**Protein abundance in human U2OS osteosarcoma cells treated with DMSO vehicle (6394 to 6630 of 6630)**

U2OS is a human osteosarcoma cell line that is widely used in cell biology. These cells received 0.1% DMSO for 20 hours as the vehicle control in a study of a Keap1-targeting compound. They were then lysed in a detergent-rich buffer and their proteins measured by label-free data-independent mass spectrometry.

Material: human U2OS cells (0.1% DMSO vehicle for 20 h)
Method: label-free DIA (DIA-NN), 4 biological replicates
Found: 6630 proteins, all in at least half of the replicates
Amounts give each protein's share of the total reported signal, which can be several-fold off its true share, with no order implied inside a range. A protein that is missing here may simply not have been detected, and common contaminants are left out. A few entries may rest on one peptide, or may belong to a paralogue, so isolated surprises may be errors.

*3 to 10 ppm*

| Gene name | Name |
| --- | --- |
| ABI3 | ABI gene family member 3 |
| CDKN3 | Cyclin-dependent kinase inhibitor 3 |
| CENPP | Centromere protein P |
| DGLUCY | D-glutamate cyclase, mitochondrial |
| EPN3 | Epsin-3 |
| ERBB2 | Receptor tyrosine-protein kinase erbB-2 |
| ETNK1 | Ethanolamine kinase 1 |
| EXOC6 | Exocyst complex component 6 |
| FAM210B | Protein FAM210B, mitochondrial |
| FPGS | Folylpolyglutamate synthase, mitochondrial |
| GLI3 | Transcriptional activator GLI3 |
| HEATR5A | HEAT repeat-containing protein 5A |
| HMGXB4 | HMG domain-containing protein 4 |
| IFRD1 | Interferon-related developmental regulator 1 |
| KANSL2 | KAT8 regulatory NSL complex subunit 2 |
| KIF5C | Kinesin heavy chain isoform 5C |
| LCMT2 | tRNA wybutosine-synthesizing protein 4 |
| LIN37 | Protein lin-37 homolog |
| LZTS3 | Leucine zipper putative tumor suppressor 3 |
| MAPDA | N6-Methyl-AMP deaminase |
| MOSPD2 | Motile sperm domain-containing protein 2 |
| MTF2 | Metal-response element-binding transcription factor 2 |
| NAALAD2 | N-acetylated-alpha-linked acidic dipeptidase 2 |
| NPRL3 | GATOR1 complex protein NPRL3 |
| NR1H2 | Oxysterols receptor LXR-beta |
| OASL | 2'-5'-oligoadenylate synthase-like protein |
| PHKA1 | Phosphorylase b kinase regulatory subunit alpha, skeletal muscle isoform |
| PRSS33 | Serine protease 33 |
| PSEN2 | Presenilin-2 |
| RBM45 | RNA-binding protein 45 |
| SAP30L | Histone deacetylase complex subunit SAP30L |
| SCLT1 | Sodium channel and clathrin linker 1 |
| SIRT3 | NAD-dependent protein deacetylase sirtuin-3, mitochondrial |
| SLC1A3 | Excitatory amino acid transporter 1 |
| SLC26A6 | Solute carrier family 26 member 6 |
| SLC39A13 | Zinc transporter ZIP13 |
| SNTA1 | Alpha-1-syntrophin |
| STRADA | STE20-related kinase adapter protein alpha |
| STX2 | Syntaxin-2 |
| TECPR1 | Tectonin beta-propeller repeat-containing protein 1 |
| TIAM1 | Rho guanine nucleotide exchange factor TIAM1 |
| TIMELESS | Protein timeless homolog |
| TINAGL1 | Tubulointerstitial nephritis antigen-like |
| TMEM127 | Transmembrane protein 127 |
| TPST1 | Protein-tyrosine sulfotransferase 1 |
| TRMT13 | tRNA:m(4)X modification enzyme TRM13 homolog |
| TSPYL4 | Testis-specific Y-encoded-like protein 4 |
| WDR47 | WD repeat-containing protein 47 |
| YAE1 | Protein YAE1 homolog |
| ZNRF2 | E3 ubiquitin-protein ligase ZNRF2 |

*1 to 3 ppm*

| Symbol | Protein |
| --- | --- |
| ABCB1 | ATP-dependent translocase ABCB1 |
| ABHD2 | Monoacylglycerol lipase ABHD2 |
| ALAS1 | 5-aminolevulinate synthase, non-specific, mitochondrial |
| ARAP2 | Arf-GAP with Rho-GAP domain, ANK repeat and PH domain-containing protein 2 |
| ATG14 | Beclin 1-associated autophagy-related key regulator |
| ATP9A | Probable phospholipid-transporting ATPase IIA |
| BTG3 | Protein BTG3 |
| C4A | Complement C4-A |
| CASC3 | Protein CASC3 |
| CCDC85C | Coiled-coil domain-containing protein 85C |
| CCN3 | CCN family member 3 |
| CCNL1 | Cyclin-L1 |
| CDAN1 | Codanin-1 |
| CDCA7L | Cell division cycle-associated 7-like protein |
| CDYL2 | Chromodomain Y-like protein 2 |
| CEP63 | Centrosomal protein of 63 kDa |
| CFI | Complement factor I |
| CHPT1 | Cholinephosphotransferase 1 |
| CLDN12 | Claudin-12 |
| CLEC3B | Tetranectin |
| CLIC3 | Chloride intracellular channel protein 3 |
| CNIH1 | Protein cornichon homolog 1 |
| CNNM2 | Metal transporter CNNM2 |
| CNST | Consortin |
| COP1 | E3 ubiquitin-protein ligase COP1 |
| CSN1S1 | Alpha-S1-casein |
| CTDSP1 | Carboxy-terminal domain RNA polymerase II polypeptide A small phosphatase 1 |
| DCLK1 | Serine/threonine-protein kinase DCLK1 |
| DDX59 | Probable ATP-dependent RNA helicase DDX59 |
| DIXDC1 | Dixin |
| DMXL2 | DmX-like protein 2 |
| DPP8 | Dipeptidyl peptidase 8 |
| DUSP9 | Dual specificity protein phosphatase 9 |
| DYNC2LI1 | Cytoplasmic dynein 2 light intermediate chain 1 |
| EIF1B | Eukaryotic translation initiation factor 1b |
| EP400P1 | Putative EP400-like protein |
| EZH1 | Histone-lysine N-methyltransferase EZH1 |
| F2R | Proteinase-activated receptor 1 |
| FAM174A | Membrane protein FAM174A |
| FANCA | Fanconi anemia group A protein |
| FANCE | Fanconi anemia group E protein |
| FERRY3 | Ferry endosomal RAB5 effector complex subunit 3 |
| FOXJ3 | Forkhead box protein J3 |
| FSTL3 | Follistatin-related protein 3 |
| GABPB1 | GA-binding protein subunit beta-1 |
| GALNT6 | Polypeptide N-acetylgalactosaminyltransferase 6 |
| GDPGP1 | GDP-D-glucose phosphorylase 1 |
| GINM1 | Glycoprotein integral membrane protein 1 |
| GNB5 | Guanine nucleotide-binding protein subunit beta-5 |
| GON4L | GON-4-like protein |
| GRPEL2 | GrpE protein homolog 2, mitochondrial |
| H3-3A | Histone H3.3 |
| H3C15 | Histone H3.2 |
| HECTD4 | Probable E3 ubiquitin-protein ligase HECTD4 |
| IFT46 | Intraflagellar transport protein 46 homolog |
| IL10RB | Interleukin-10 receptor subunit beta |
| INPP5B | Type II inositol 1,4,5-trisphosphate 5-phosphatase |
| IPMK | Inositol polyphosphate multikinase |
| KATNBL1 | KATNB1-like protein 1 |
| KCTD7 | BTB/POZ domain-containing protein KCTD7 |
| KDM8 | Bifunctional peptidase and arginyl-hydroxylase JMJD5 |
| KIF3C | Kinesin-like protein KIF3C |
| KLHDC3 | Kelch domain-containing protein 3 |
| KLHL42 | Kelch-like protein 42 |
| KPTN | KICSTOR complex protein kaptin |
| LIMS2 | LIM and senescent cell antigen-like-containing domain protein 2 |
| MANBAL | Protein MANBAL |
| MAP2K6 | Dual specificity mitogen-activated protein kinase kinase 6 |
| MAP3K6 | Mitogen-activated protein kinase kinase kinase 6 |
| MBD4 | Methyl-CpG-binding domain protein 4 |
| MCC | Colorectal mutant cancer protein |
| MCL1 | Induced myeloid leukemia cell differentiation protein Mcl-1 |
| MFSD9 | Major facilitator superfamily domain-containing protein 9 |
| MID1IP1 | Mid1-interacting protein 1 |
| MIEF1 |  |
| MINK1 | Misshapen-like kinase 1 |
| MMAB | Corrinoid adenosyltransferase MMAB |
| MMACHC | Cyanocobalamin reductase / alkylcobalamin dealkylase |
| MNT | Max-binding protein MNT |
| MTARC1 | Mitochondrial amidoxime-reducing component 1 |
| MYO10 | Unconventional myosin-X |
| MZT2A | Mitotic-spindle organizing protein 2A |
| NCF2 | Neutrophil cytosol factor 2 |
| NEIL2 | Endonuclease 8-like 2 |
| NHSL2 | NHS-like protein 2 |
| NKAP | NF-kappa-B-activating protein |
| NOMO2 | BOS complex subunit NOMO2 |
| NR2C1 | Nuclear receptor subfamily 2 group C member 1 |
| PAIP2B | Polyadenylate-binding protein-interacting protein 2B |
| PARN | Poly(A)-specific ribonuclease PARN |
| PCDHB2 | Protocadherin beta-2 |
| PDK1 | [Pyruvate dehydrogenase (acetyl-transferring)] kinase isozyme 1, mitochondrial |
| PDPN | Podoplanin |
| PIK3CB | Phosphatidylinositol 4,5-bisphosphate 3-kinase catalytic subunit beta isoform |
| PLA2G4A | Cytosolic phospholipase A2 |
| PLCB1 | 1-phosphatidylinositol 4,5-bisphosphate phosphodiesterase beta-1 |
| PLEKHA7 | Pleckstrin homology domain-containing family A member 7 |
| PLEKHG4 | Puratrophin-1 |
| PNMA2 | Paraneoplastic antigen Ma2 |
| POC5 | Centrosomal protein POC5 |
| POLK | DNA polymerase kappa |
| PPTC7 | Protein phosphatase PTC7 homolog |
| PRDM10 | PR domain zinc finger protein 10 |
| PRR14L | Protein PRR14L |
| PTPN13 | Tyrosine-protein phosphatase non-receptor type 13 |
| PYGM | Glycogen phosphorylase, muscle form |
| R3HCC1 | R3H and coiled-coil domain-containing protein 1 |
| RAB11FIP2 | Rab11 family-interacting protein 2 |
| RBFA | Putative ribosome-binding factor A, mitochondrial |
| RBM47 | RNA-binding protein 47 |
| RIN2 | Ras and Rab interactor 2 |
| RIN3 | Ras and Rab interactor 3 |
| RMI1 | RecQ-mediated genome instability protein 1 |
| RNASEL | 2-5A-dependent ribonuclease |
| RSF1 | Remodeling and spacing factor 1 |
| SALL2 | Sal-like protein 2 |
| SASS6 | Spindle assembly abnormal protein 6 homolog |
| SCAND1 | SCAN domain-containing protein 1 |
| SCML2 | Sex comb on midleg-like protein 2 |
| SEL1L3 | Protein sel-1 homolog 3 |
| SEMG2 | Semenogelin-2 |
| SFT2D3 | Vesicle transport protein SFT2C |
| SGMS2 | Phosphatidylcholine:ceramide cholinephosphotransferase 2 |
| SH3BP5 | SH3 domain-binding protein 5 |
| SHISA4 | Protein shisa-4 |
| SLC18B1 | MFS-type transporter SLC18B1 |
| SLC25A21 | Mitochondrial 2-oxodicarboxylate carrier |
| SLC29A2 | Equilibrative nucleoside transporter 2 |
| SLC36A1 | Proton-coupled amino acid transporter 1 |
| SLC36A4 | Neutral amino acid uniporter 4 |
| SLC39A6 | Zinc transporter ZIP6 |
| SLC7A6OS | Probable RNA polymerase II nuclear localization protein SLC7A6OS |
| SLX4IP | Protein SLX4IP |
| SMAGP | Small cell adhesion glycoprotein |
| SNAP25 | Synaptosomal-associated protein 25 |
| SNX24 | Sorting nexin-24 |
| SP4 | Transcription factor Sp4 |
| SPG11 | Spatacsin |
| SPIRE1 | Protein spire homolog 1 |
| SS18L2 | SS18-like protein 2 |
| SZT2 | KICSTOR complex protein SZT2 |
| TAF1 | Transcription initiation factor TFIID subunit 1 |
| TBC1D8B | TBC1 domain family member 8B |
| TBX3 | T-box transcription factor TBX3 |
| TESK1 | Dual specificity testis-specific protein kinase 1 |
| TMA7 | Translation machinery-associated protein 7 |
| TMEM106C | Transmembrane protein 106C |
| TNC | Tenascin |
| TNFAIP8 | Tumor necrosis factor alpha-induced protein 8 |
| TRAPPC14 | Trafficking protein particle complex subunit 14 |
| TRIM37 | E3 ubiquitin-protein ligase TRIM37 |
| TRIM38 | E3 ubiquitin-protein ligase TRIM38 |
| UBXN2B | UBX domain-containing protein 2B |
| UBXN8 | UBX domain-containing protein 8 |
| VCPKMT | Protein N-lysine methyltransferase METTL21D |
| WASH6P | WAS protein family homolog 6 |
| WBP1L | WW domain binding protein 1-like |
| WWC2 | Protein WWC2 |
| ZBTB40 | Zinc finger and BTB domain-containing protein 40 |
| ZDHHC6 | Palmitoyltransferase ZDHHC6 |
| ZDHHC8 | Palmitoyltransferase ZDHHC8 |
| ZFAND5 | AN1-type zinc finger protein 5 |
| ZNF239 | Zinc finger protein 239 |

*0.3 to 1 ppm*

| Symbol | Protein |
| --- | --- |
| AP4B1 | AP-4 complex subunit beta-1 |
| CARMIL2 | Capping protein, Arp2/3 and myosin-I linker protein 2 |
| CRIM1 | Cysteine-rich motor neuron 1 protein |
| CSNK1G2 | Casein kinase I isoform gamma-2 |
| CYP4F11 | Cytochrome P450 4F11 |
| DDR2 | Discoidin domain-containing receptor 2 |
| EPPK1 | Epiplakin |
| GEN1 | Flap endonuclease GEN homolog 1 |
| GRK4 | G protein-coupled receptor kinase 4 |
| IFNGR1 | Interferon gamma receptor 1 |
| IQCB1 | IQ calmodulin-binding motif-containing protein 1 |
| KIAA0586 | Protein TALPID3 |
| MARCHF7 | E3 ubiquitin-protein ligase MARCHF7 |
| PPFIBP2 | Liprin-beta-2 |
| PYURF | Protein preY, mitochondrial |
| RNF170 | E3 ubiquitin-protein ligase RNF170 |
| ZMIZ2 | Zinc finger MIZ domain-containing protein 2 |
| ZNF639 | Zinc finger protein 639 |
| ZNF696 | Zinc finger protein 696 |

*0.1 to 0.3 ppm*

| Gene name | Description |
| --- | --- |
| ATF6B | Cyclic AMP-dependent transcription factor ATF-6 beta |
| MBTPS1 | Membrane-bound transcription factor site-1 protease |
| RAD54L2 | Helicase ARIP4 |
| SENP8 | Sentrin-specific protease 8 |
| UBE2E1 | Ubiquitin-conjugating enzyme E2 E1 |